# Proteome of human HEK293T cells kept in glutamine-containing medium (rows 1–453 of 7255)

Control HEK293T cells, a human embryonic kidney-derived line, were given one hour in glutamine-free DMEM with dialysed serum and 4 mM glutamine added back, so they stayed glutamine-replete. They served as the unstarved reference in a study asking how the growth regulator mTORC1 senses glutamine. The study proposes that glutamine is sensed through GCN2, a kinase activated by amino acid shortage. Whole-cell protein was measured from an aliquot of the digest that was also used for phosphopeptide enrichment.

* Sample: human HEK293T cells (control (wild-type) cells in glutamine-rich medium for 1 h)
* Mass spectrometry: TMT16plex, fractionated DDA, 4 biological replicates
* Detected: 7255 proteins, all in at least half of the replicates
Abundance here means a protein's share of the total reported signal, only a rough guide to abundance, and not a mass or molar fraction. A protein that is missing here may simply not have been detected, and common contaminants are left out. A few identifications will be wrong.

Gene,Accession,Share (ppm)
HSP90AA1,P07900,10000
EEF2,P13639,7500
ACTG1,P63261,6400
ENO1,P06733,5500
PPIA,P62937,4900
TUBA1C,Q9BQE3,4400
VIM,P08670,4400
HSPD1,P10809,4400
GAPDH,P04406,4100
HSPA8,P11142,3900
PRDX1,Q06830,3800
NPM1,P06748,3800
HNRNPA2B1,P22626,3800
PRKDC,P78527,3700
NCL,P19338,3700
PKM,P14618,3700
HSP90AB1,P08238,3400
CCT8,P50990,3300
FASN,P49327,3200
HNRNPM,P52272,3200
MYH9,P35579,2800
CCT5,P48643,2800
ALDOA,P04075,2700
RPS27A,P62979,2700
UBA1,P22314,2600
DYNC1H1,Q14204,2600
STIP1,P31948,2500
YWHAZ,P63104,2500
TUBB,P07437,2500
HNRNPU,Q00839,2500
PABPC1,P11940,2400
HSPA9,P38646,2400
PGK1,P00558,2400
LDHA,P00338,2300
CCT2,P78371,2200
AHNAK,Q09666,2200
CCT3,P49368,2200
EIF3A,Q14152,2100
DDX3X,O00571,2100
CLTC,Q00610,2000
MDH2,P40926,2000
ATP5F1A,P25705,2000
PARP1,P09874,2000
HSPA5,P11021,2000
SPTBN1,Q01082,2000
YWHAQ,P27348,2000
P4HB,P07237,2000
CKB,P12277,1900
HNRNPA1,P09651,1900
LRPPRC,P42704,1900
TPI1,P60174,1900
PHGDH,O43175,1900
YWHAE,P62258,1900
ANP32B,Q92688,1900
VCP,P55072,1900
VCL,P18206,1900
ACLY,P53396,1800
H3-3A,P84243,1800
FLNA,P21333,1800
ACTN4,O43707,1800
HNRNPK,P61978,1800
SPTAN1,Q13813,1800
EIF5A,P63241,1800
CCT4,P50991,1800
PDIA3,P30101,1800
LDHB,P07195,1700
DHX9,Q08211,1700
RPS3A,P61247,1700
SNRNP200,O75643,1600
GDI2,P50395,1600
PRDX2,P32119,1600
PYGL,P06737,1600
PHB2,Q99623,1600
HSPA4,P34932,1600
PFN1,P07737,1600
FLNB,O75369,1600
RANBP2,P49792,1500
PRPF8,Q6P2Q9,1500
HSP90B1,P14625,1500
GCN1,Q92616,1500
EIF4A1,P60842,1500
NUDC,Q9Y266,1500
ILF3,Q12906,1500
HNRNPC,P07910,1500
GPI,P06744,1500
ANXA5,P08758,1500
GART,P22102,1400
HNRNPD,Q14103,1400
EIF4G1,Q04637,1400
SET,Q01105,1400
NONO,Q15233,1400
NME1,P15531,1400
DSP,P15924,1400
LMNB1,P20700,1400
CKAP5,Q14008,1400
IARS1,P41252,1400
RAN,P62826,1400
KPNB1,Q14974,1400
SFPQ,P23246,1400
PLS3,P13797,1400
EEF1G,P26641,1300
PLEC,Q15149,1300
PA2G4,Q9UQ80,1300
IMPDH2,P12268,1300
ANXA2,P07355,1300
DDX5,P17844,1300
IQGAP1,P46940,1300
NASP,P49321,1300
IMMT,Q16891,1300
CALR,P27797,1300
IPO5,O00410,1200
SUPT16H,Q9Y5B9,1200
MSN,P26038,1200
HSPE1,P61604,1200
SLC25A5,P05141,1200
DDX46,Q7L014,1200
TAGLN2,P37802,1200
DDB1,Q16531,1200
RPLP2,P05387,1200
MYH10,P35580,1200
HSPH1,Q92598,1200
EPRS1,P07814,1200
DDX39B,Q13838,1200
DDX17,Q92841,1200
HNRNPH1,P31943,1200
RPL6,Q02878,1200
CAND1,Q86VP6,1200
RPS4X,P62701,1200
EIF3B,P55884,1100
RPL4,P36578,1100
TPR,P12270,1100
FKBP4,Q02790,1100
RPL3,P39023,1100
NAP1L1,P55209,1100
RPL12,P30050,1100
CCT6A,P40227,1100
ECHS1,P30084,1100
EIF5B,O60841,1100
EEF1D,P29692,1100
PPIB,P23284,1100
TCOF1,Q13428,1100
RBMX,P38159,1100
HADHA,P40939,1100
NPEPPS,P55786,1100
SND1,Q7KZF4,1100
SMC3,Q9UQE7,1100
MYBBP1A,Q9BQG0,1100
DNAJC7,Q99615,1100
DDX1,Q92499,1100
XRCC6,P12956,1100
TRAP1,Q12931,1000
RPS16,P62249,1000
MTHFD1,P11586,1000
XRCC5,P13010,1000
EZR,P15311,1000
RPS13,P62277,1000
RPLP0,P05388,1000
TKT,P29401,1000
SYNCRIP,O60506,1000
RPS2,P15880,1000
EFTUD2,Q15029,1000
KHSRP,Q92945,1000
CSDE1,O75534,1000
PPP2R1A,P30153,1000
KIF5B,P33176,1000
RPS3,P23396,1000
H4C1,P62805,1000
PSMC3,P17980,1000
IGF2BP1,Q9NZI8,1000
TRIM28,Q13263,1000
SF3B3,Q15393,990
RUVBL1,Q9Y265,990
TUBB6,Q9BUF5,990
PGD,P52209,990
CAD,P27708,990
SMC4,Q9NTJ3,980
HDLBP,Q00341,980
ATP1A1,P05023,980
TLN1,Q9Y490,980
RARS1,P54136,980
EEF1B2,P24534,970
THRAP3,Q9Y2W1,960
AHCY,P23526,960
RAB1A,P62820,960
PCNA,P12004,960
ATIC,P31939,950
NAA15,Q9BXJ9,940
SRSF1,Q07955,940
STMN1,P16949,940
TCP1,P17987,920
SF3B1,O75533,910
PSMD1,Q99460,910
HUWE1,Q7Z6Z7,900
PSME3,P61289,900
SMC2,O95347,890
H1-4,P10412,890
RPLP1,P05386,890
LARS1,Q9P2J5,880
SRSF3,P84103,880
AARS1,P49588,880
LUC7L2,Q9Y383,870
ABCE1,P61221,870
CCT7,Q99832,860
PDIA4,P13667,850
SERBP1,Q8NC51,850
GARS1,P41250,850
RACK1,P63244,850
RBM14,Q96PK6,850
HARS1,P12081,850
CFL1,P23528,840
YARS1,P54577,840
RPL7A,P62424,840
RANGAP1,P46060,840
FARSB,Q9NSD9,840
CANX,P27824,840
ANXA6,P08133,830
ATP2A2,P16615,830
STRAP,Q9Y3F4,820
NCAPD2,Q15021,820
RPS6,P62753,820
NUMA1,Q14980,820
SNRPD2,P62316,820
DDX21,Q9NR30,820
RPL10A,P62906,820
TUFM,P49411,810
MAPRE1,Q15691,810
DHX15,O43143,810
EIF5,P55010,810
COPA,P53621,800
SMARCA5,O60264,800
PHB1,P35232,800
MDH1,P40925,800
KTN1,Q86UP2,800
ATP5F1B,P06576,790
RTRAF,Q9Y224,790
CSE1L,P55060,790
XPO1,O14980,790
PPA1,Q15181,790
PSMD2,Q13200,790
MCM6,Q14566,790
MCM3,P25205,780
SMC1A,Q14683,780
PEBP1,P30086,780
AHSA1,O95433,780
SNRNP70,P08621,770
CTTN,Q14247,770
AP2B1,P63010,760
TARS1,P26639,760
SSRP1,Q08945,760
ATAD3A,Q9NVI7,750
RPL10,P27635,750
RAD50,Q92878,740
PRKCSH,P14314,740
TXN,P10599,730
CS,O75390,730
YWHAG,P61981,720
PTBP1,P26599,720
GOT2,P00505,720
GOLGB1,Q14789,720
MSH2,P43246,720
RPS5,P46782,720
MCM4,P33991,720
PDCD6IP,Q8WUM4,720
RPL27,P61353,710
MSH6,P52701,710
EIF2S1,P05198,710
HNRNPL,P14866,710
KHDRBS1,Q07666,710
PSMD11,O00231,700
PSMC5,P62195,700
EIF2S3,P41091,700
PAICS,P22234,700
TPT1,P13693,700
CAP1,Q01518,700
RPS11,P62280,690
RPN1,P04843,690
MAP4,P27816,690
IPO7,O95373,690
PRRC2C,Q9Y520,690
NOLC1,Q14978,680
SSB,P05455,680
MCM2,P49736,670
VARS1,P26640,670
RPL18A,Q02543,670
HNRNPA3,P51991,670
CTPS1,P17812,670
ARCN1,P48444,670
TFRC,P02786,670
PRMT5,O14744,670
CDC37,Q16543,670
BCAP31,P51572,660
CUL4B,Q13620,660
EIF3C,Q99613,660
EIF2S2,P20042,660
FUBP1,Q96AE4,660
AK2,P54819,660
AKR1B1,P15121,660
GLRX3,O76003,660
ALDH18A1,P54886,660
RPL7,P18124,660
PARK7,Q99497,650
HYOU1,Q9Y4L1,650
HSPA4L,O95757,650
PFAS,O15067,650
MDN1,Q9NU22,640
RTCB,Q9Y3I0,640
TALDO1,P37837,640
CHD4,Q14839,640
RPL13,P26373,640
HDGF,P51858,630
EIF3E,P60228,630
GSPT1,P15170,630
UQCRC1,P31930,630
ANP32A,P39687,630
MATR3,P43243,630
RPA1,P27694,630
SF3B2,Q13435,620
VBP1,P61758,620
GSTO1,P78417,620
HNRNPAB,Q99729,620
PSMA1,P25786,620
SON,P18583,620
ADAR,P55265,610
EIF4G2,P78344,610
PTGES3,Q15185,610
RPL5,P46777,610
DHX30,Q7L2E3,610
RPS17,P08708,610
GNL3,Q9BVP2,610
PSMC1,P62191,600
RPL24,P83731,600
SAE1,Q9UBE0,600
USP9X,Q93008,600
RSL1D1,O76021,600
MCM7,P33993,600
RPL23A,P62750,600
RPL21,P46778,600
DEK,P35659,590
CKAP4,Q07065,590
API5,Q9BZZ5,590
LMNA,P02545,590
CBR1,P16152,590
APEX1,P27695,590
ZRANB2,O95218,590
TOMM70,O94826,590
HNRNPUL1,Q9BUJ2,580
RCC2,Q9P258,580
RHOA,P61586,580
PNN,Q9H307,580
RPS12,P25398,580
USP7,Q93009,580
PSMA3,P25788,580
TSN,Q15631,580
EIF3L,Q9Y262,580
SF3A1,Q15459,570
SUB1,P53999,570
MAT2A,P31153,570
TBCA,O75347,570
DIAPH1,O60610,570
SNRPD3,P62318,570
ATP5PD,O75947,570
UCHL1,P09936,570
PDIA6,Q15084,570
KARS1,Q15046,570
SPAG9,O60271,560
ATP6V1A,P38606,560
PSMD13,Q9UNM6,560
RPL31,P62899,560
IRS4,O14654,560
EIF4A3,P38919,560
RBM26,Q5T8P6,560
RPL11,P62913,560
MCM5,P33992,560
H2AX,P16104,560
FLNC,Q14315,550
TCERG1,O14776,550
RPS9,P46781,550
UBE2V2,Q15819,550
GTF2I,P78347,550
KPNA2,P52292,550
SRSF4,Q08170,550
RBBP4,Q09028,550
RPL22,P35268,540
TIMM44,O43615,540
MTREX,P42285,540
TOP2A,P11388,540
LUC7L3,O95232,530
UBAP2L,Q14157,530
VDAC2,P45880,530
XRN2,Q9H0D6,530
KIF11,P52732,530
DDT,P30046,530
RPL23,P62829,530
SNRPA,P09012,520
SKP1,P63208,520
PRDX3,P30048,520
NSF,P46459,520
CTNNA1,P35221,520
LMNB2,Q03252,520
NUP93,Q8N1F7,520
DCTN1,Q14203,520
XPO5,Q9HAV4,510
LARP1,Q6PKG0,510
RANBP1,P43487,510
MARS1,P56192,510
PRDX6,P30041,510
ACTA1,P68133,510
RPL26,P61254,510
RRM1,P23921,510
PPM1G,O15355,500
PCBP1,Q15365,500
GMPS,P49915,500
COPB2,P35606,500
SLC25A3,Q00325,500
YLPM1,P49750,500
RBM25,P49756,500
BZW1,Q7L1Q6,500
NEFM,P07197,500
PRPS1,P60891,500
FUS,P35637,500
PSMB2,P49721,500
VDAC1,P21796,490
RIF1,Q5UIP0,490
AP2A1,O95782,490
YBX1,P67809,490
HNRNPF,P52597,490
HK1,P19367,490
RPL19,P84098,490
ACIN1,Q9UKV3,490
EIF3I,Q13347,490
PSMC4,P43686,480
DARS1,P14868,480
DCTN2,Q13561,480
RPL9,P32969,480
RALY,Q9UKM9,480
TARDBP,Q13148,480
RTF1,Q92541,480
EIF4H,Q15056,480
NSUN2,Q08J23,480
PGAM1,P18669,480
SUGT1,Q9Y2Z0,480
GRPEL1,Q9HAV7,470
TUBB4A,P04350,470
NARS1,O43776,470
DDX23,Q9BUQ8,470
RRBP1,Q9P2E9,470
RPSA,P08865,470
ACAT1,P24752,470
RPS7,P62081,470
PRPF6,O94906,470
PSPC1,Q8WXF1,470
PSMC6,P62333,470
PSMC2,P35998,470

The most abundant proteins are typical of fast-growing cultured cells: chaperones (HSP90AA1, HSPD1, HSPA8 and several CCT chaperonin subunits), the translation factor EEF2, and glycolytic enzymes such as ENO1, GAPDH, PKM, ALDOA, PGK1, LDHA and TPI1. Cytoskeletal proteins (actin, tubulin, vimentin, MYH9) and nucleic acid-binding proteins (NPM1, NCL, several hnRNPs) also rank near the top.